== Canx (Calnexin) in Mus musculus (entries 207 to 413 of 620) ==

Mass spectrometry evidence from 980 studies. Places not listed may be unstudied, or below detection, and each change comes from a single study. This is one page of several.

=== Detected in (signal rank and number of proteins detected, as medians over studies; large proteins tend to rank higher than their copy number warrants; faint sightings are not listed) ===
• bone marrow neutrophils — #230 of 3700 (4 studies, 160 to 290)
• epididymal white adipose tissue — #260 of 4800 (5 studies, 200 to 570)
• sublingual gland — #240 of 3900 (1 study)
• activated T cells — #190 of 2300 (1 study)
• intestinal dendritic cells — #94 of 580 (1 study)
• bone marrow monocytes — #250 of 4100 (1 study)
• marginal zone B cells — #280 of 4900 (1 study)
• splenic marginal zone B cells — #280 of 4900 (1 study)
• spermatogonia — #310 of 5900 (2 studies, 180 to 440)
• inhibitory forebrain neurons — #250 of 3800 (1 study)
• forepaw — #240 of 3500 (1 study)
• glomerulus — #260 of 4200 (5 studies, 120 to 1300)
• tail tendon — #200 of 2300 (1 study)
• heart left ventricle — #220 of 2900 (7 studies, 96 to 590)
• pancreatic cancer organoids — #290 of 5100 (1 study)
• CD4+ T cells — #320 of 6100 (9 studies, middle half 230 to 650)
• submandibular gland — #250 of 3900 (1 study)
• oocytes — #180 of 2000 (7 studies, 85 to 320)
• lung — #290 of 5000 (22 studies, middle half 220 to 390)
• 3T3-L1 adipocytes — #220 of 3000 (1 study)
• lung tumor-derived cells — #180 of 1800 (1 study)
• sciatic nerve — #310 of 5500 (6 studies, 120 to 600)
• B cells — #330 of 6000 (3 studies, 130 to 570)
• renal proximal tubule cells — #190 of 2000 (1 study)
• leukemia stem cells — #340 of 6100 (2 studies, 200 to 470)
• kidney — #300 of 4800 (28 studies, middle half 240 to 370)
• PMJ2-R cells — #83 of 370 (1 study)
• hippocampal CA pyramidal cell layer — #270 of 3800 (1 study)
• hypothalamus — #270 of 3900 (9 studies, middle half 210 to 380)
• corpus callosum — #320 of 5100 (2 studies, 240 to 400)
• 1-cell embryo — #200 of 2000 (2 studies, 140 to 260)
• hippocampal slice culture — #190 of 1800 (1 study)
• colon — #270 of 3300 (12 studies, middle half 200 to 310)
• paw skin — #390 of 6900 (2 studies, 270 to 500)
• trachea — #170 of 1300 (1 study)
• cecum — #310 of 4200 (1 study)
• muscle satellite cells — #250 of 2700 (1 study)
• brain — #320 of 4400 (47 studies, middle half 180 to 410)
• monocytic MDSCs — #210 of 1900 (1 study)
• thoracic aorta — #320 of 4400 (2 studies, 270 to 380)
• stomach — #430 of 7700 (3 studies, 420 to 680)
• MC3T3 cells — #110 of 480 (1 study)
• dorsal root ganglion macrophages — #220 of 1900 (1 study)
• liver — #350 of 4500 (96 studies, middle half 240 to 470)
• cerebral cortex — #350 of 4400 (16 studies, middle half 250 to 490)
• intestinal crypts — #320 of 3800 (2 studies, 67 to 570)
• hippocampus — #330 of 4100 (48 studies, middle half 230 to 420)
• cerebellum — #310 of 3500 (12 studies, middle half 230 to 430)
• 8-cell embryo — #230 of 1900 (4 studies, 210 to 420)
• heart infarct border zone — #280 of 2900 (1 study)
• cortex — #270 of 2500 (5 studies, 39 to 420)
• spinal cord — #310 of 3300 (6 studies, 130 to 1100)
• lung endothelial cells — #160 of 900 (1 study)
• EpH4 cells — #230 of 1800 (1 study)
• RIL-175 cells — #240 of 1900 (1 study)
• frontal cortex — #360 of 4200 (3 studies, 180 to 410)
• muscle-tendon junction — #330 of 3400 (1 study)
• cortical thymic epithelial cells — #300 of 2900 (1 study)
• prostate — #310 of 3100 (2 studies, 290 to 330)
• dentate gyrus granule cell layer — #350 of 3700 (1 study)
• lung adenocarcinoma cells — #420 of 5500 (1 study)
• alveolar type 2 cells — #350 of 3700 (1 study)
• heart endothelial cells — #170 of 820 (1 study)
• embryonic heart ventricle — #130 of 500 (1 study)
• back skin dermis — #250 of 1900 (1 study)
• kidney glomerulus — #550 of 8800 (1 study)
• metaphase II oocytes — #240 of 1600 (1 study)
• large intestine — #510 of 7300 (1 study)
• small mesenteric artery — #200 of 1100 (1 study)
• myeloid-derived suppressor cells — #110 of 340 (1 study)
• 4-cell embryo — #250 of 1700 (4 studies, 99 to 260)
• colon absorptive progenitor cells — #240 of 1600 (1 study)
• aorta — #320 of 2800 (6 studies, 250 to 580)
• hepatocellular carcinoma tumor — #200 of 1100 (1 study)
• neocortex — #440 of 5100 (1 study)
• bone marrow-derived macrophages (Mus musculus with Mycobacterium avium) — #290 of 2100 (1 study)
• subcutaneous white adipose tissue — #490 of 6100 (3 studies, 350 to 800)
• colon (Mus musculus with Citrobacter rodentium) — #430 of 4700 (1 study)
• bone marrow — #320 of 2600 (5 studies, 110 to 560)
• skin — #320 of 2600 (4 studies, 230 to 470)
• right ventricle — #440 of 4800 (4 studies, 410 to 580)
• ventral mesencephalon — #240 of 1500 (1 study)
• striatum — #430 of 4700 (11 studies, middle half 310 to 470)
• pre-B cells — #350 of 3000 (2 studies, 140 to 570)
• medial forebrain bundle — #250 of 1500 (1 study)
• gonadal adipose tissue — #520 of 6400 (1 study)
• neuroblastoma tumor — #580 of 8200 (2 studies, 350 to 820)
• mammary xenograft tumor (Homo sapiens with Mus musculus) — #580 of 8100 (1 study)
• CT26 cells — #300 of 2100 (1 study)
• colon enterocytes — #260 of 1500 (1 study)
• blastocyst — #440 of 4200 (5 studies, 240 to 540)
• cecal submucosal edema — #310 of 2100 (1 study)
• left ventricle — #460 of 4700 (6 studies, 410 to 580)
• morula — #330 of 2400 (4 studies, 210 to 590)
• adipose tissue — #550 of 6500 (1 study)
• dendritic cells — #160 of 560 (1 study)
• nucleus accumbens — #290 of 1700 (4 studies, 280 to 660)
• heart — #410 of 3400 (36 studies, middle half 350 to 550)
• bone marrow stromal cells — #200 of 800 (1 study)
• blood myeloid cells — #550 of 6000 (1 study)
• brown adipose tissue — #450 of 3800 (12 studies, middle half 380 to 610)
• induced regulatory T cells — #450 of 3800 (1 study)
• synovial fluid — #320 of 2000 (1 study)
• colon crypt stem cells — #290 of 1600 (1 study)
• small cell lung cancer cells — #560 of 5700 (1 study)
• abscess interface (Mus musculus with Staphylococcus aureus) — #360 of 2200 (1 study)
• kidney abscess (Mus musculus with Staphylococcus aureus) — #360 of 2100 (1 study)
• tendon — #420 of 3000 (2 studies, 180 to 670)
• skeletal muscle endothelial cells — #220 of 810 (1 study)
• left atrium — #570 of 5300 (2 studies, 380 to 760)
• visceral adipose tissue — #630 of 6300 (2 studies, 300 to 960)
• C2C12 cells — #620 of 6100 (2 studies, 370 to 870)
• muscle — #470 of 3500 (2 studies, 450 to 500)
• aortic arch — #360 of 1900 (2 studies, 150 to 560)
• naive CD4+ T cells — #480 of 3500 (4 studies, 250 to 740)
• caudate putamen — #320 of 1500 (1 study)
• midbrain — #590 of 5100 (1 study)
• colon secretory progenitor cells — #280 of 1100 (1 study)
• right atrium — #630 of 5500 (2 studies, 440 to 830)
• olfactory bulb — #520 of 3600 (3 studies, 140 to 630)
• ear dermis — #380 of 2000 (1 study)
• colonic mucus — #340 of 1500 (1 study)
• activated CD4+ T cells — #610 of 4600 (2 studies, 510 to 710)
• cardiomyocytes — #350 of 1600 (4 studies, 270 to 620)
• retinal progenitor cells — #620 of 4700 (1 study)
• motor cortex — #410 of 2100 (1 study)
• medial prefrontal cortex — #450 of 2400 (1 study)
• cornea — #290 of 1000 (2 studies, 150 to 440)
• soleus muscle — #600 of 3500 (8 studies, middle half 480 to 710)
• middle cerebral artery — #340 of 1100 (1 study)
• subcutaneous adipose tissue — #830 of 6200 (2 studies, 360 to 1300)
• BMA3.1A7 cells — #790 of 5500 (1 study)
• kidney medullary cells — #690 of 4200 (1 study)
• splenic CD4+ T cells — #440 of 1700 (1 study)
• colon tuft cells — #310 of 830 (1 study)
• immortalized bone marrow-derived macrophages — #760 of 4400 (5 studies, 330 to 1000)
• mIMCD-3 cells — #820 of 5100 (2 studies, 470 to 1200)
• kidney cortex — #480 of 1700 (2 studies, 340 to 620)
• efferent mesenteric lymph — #240 of 350 (1 study)
• reticulocytes — #580 of 2000 (1 study)
• skeletal muscle — #760 of 3300 (15 studies, middle half 440 to 980)
• extensor digitorum longus muscle — #790 of 3400 (2 studies, 650 to 920)
• flexor digitorum brevis muscle — #550 of 1700 (1 study)
• tibialis anterior muscle — #610 of 1900 (4 studies, 440 to 820)
• seminal vesicle — #330 of 560 (1 study)
• skeletal muscle fibers — #580 of 1700 (2 studies, 230 to 920)
• dentate gyrus — #880 of 3800 (2 studies, 730 to 1000)
• pancreatic ductal adenocarcinoma xenograft (Homo sapiens with Mus musculus) — #770 of 2800 (1 study)
• cornea (Mus musculus with Homo sapiens) — #430 of 830 (1 study)
• Renca cells — #460 of 920 (1 study)
• lens fiber cells — #750 of 2300 (1 study)
• rectus femoris muscle — #830 of 2700 (1 study)
• saliva — #890 of 2700 (1 study)
• quadriceps muscle — #960 of 3100 (3 studies, 240 to 2200)
• gastrocnemius muscle — #980 of 3100 (6 studies, 360 to 1100)
• hippocampal graft (Homo sapiens with Mus musculus) — #1600 of 7600 (1 study)
• cochlea — #710 of 1500 (1 study)
• triceps brachii muscle — #840 of 2000 (1 study)
• C2C12 myoblasts — #790 of 1700 (1 study)
• iKras PDAC cells — #1400 of 5100 (1 study)
• type II pneumocytes — #870 of 1600 (1 study)
• cerebrospinal fluid — #1000 of 2000 (2 studies, 850 to 1200)
• peripheral nerve — #1300 of 2900 (1 study)
• blood plasma — #910 of 1400 (2 studies, 320 to 1500)
• spleen T cells — #1500 of 3300 (1 study)

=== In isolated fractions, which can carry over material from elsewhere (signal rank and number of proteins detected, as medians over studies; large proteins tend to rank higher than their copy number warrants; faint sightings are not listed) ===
• bone marrow-derived dendritic cells, phagosomes — #12 of 2300 (1 study)
• small intestinal epithelial cells, membranes — #22 of 6400 (1 study)
• hepatic stellate cells, membranes — #20 of 3900 (1 study)
• intestine, integral membranes — #18 of 1900 (1 study)
• GT1-7 cells, light organelle pellet — #30 of 3500 (1 study)
• spleen, integral membranes — #26 of 2200 (1 study)
• embryonic fibroblasts, membranes — #35 of 3700 (1 study)
• GT1-7 cells, mitochondria — #35 of 3400 (1 study)
• lung, integral membranes — #33 of 2200 (1 study)
• hippocampus, autophagic vesicles — #33 of 1800 (1 study)
• primary myoblasts, cytoplasm — #52 of 3800 (1 study)
• adipocytes, extracellular vesicles — #36 of 1800 (1 study)
• kidney, integral membranes — #36 of 1700 (1 study)
• urinary bladder, integral membranes — #38 of 1800 (1 study)
• splenic dendritic cells, intracellular compartment — #34 of 1500 (1 study)
• J774 macrophages, light membranes — #53 of 3100 (1 study)
• placenta, extracellular vesicles — #34 of 1200 (1 study)
• lung, extracellular vesicles — #53 of 2600 (1 study)
• bone marrow, membranes — #100 of 8500 (1 study)
• brain microvessels, microvascular fragments — #130 of 9100 (1 study)
• pancreas, soluble fraction — #87 of 4000 (1 study)
• bone marrow-derived macrophages, phagosomes — #67 of 2100 (1 study)
• retina outer nuclear layer, outer nuclear layer — #88 of 3200 (1 study)
• mesothelial cells, membranes — #140 of 6000 (1 study)
• brain, extracellular vesicles — #80 of 1700 (4 studies, 52 to 170)
• E0771 LM2 cells, plasma membrane — #110 of 3300 (1 study)
• intestinal organoids, mitochondria — #100 of 2700 (1 study)
• forebrain, integral membranes — #95 of 1900 (1 study)
• brain and spinal cord, myelin — #140 of 4400 (1 study)
• heart, integral membranes — #74 of 1100 (1 study)
• embryonic stem cells, cytosol — #130 of 3300 (1 study)
• embryonic stem cells, cell surface — #76 of 1000 (1 study)
• splenic dendritic cells, plasma membrane — #90 of 1400 (1 study)
• brain, membranes — #160 of 3900 (3 studies, 150 to 360)
• dental epithelium, cytoplasm — #72 of 790 (1 study)
• primary hepatocytes, insoluble fraction — #120 of 2200 (1 study)
• liver, nuclear extract — #210 of 6500 (1 study)
• hippocampus, synaptosomes — #170 of 3900 (6 studies, 86 to 530)
• cortical neuron soma, soma — #200 of 5800 (1 study)
• cerebral cortex, synaptoneurosomes — #200 of 5500 (2 studies, 150 to 250)
• cerebral cortex, synaptosomes — #230 of 6400 (2 studies, 94 to 360)
• retina, membranes — #150 of 2600 (2 studies, 33 to 260)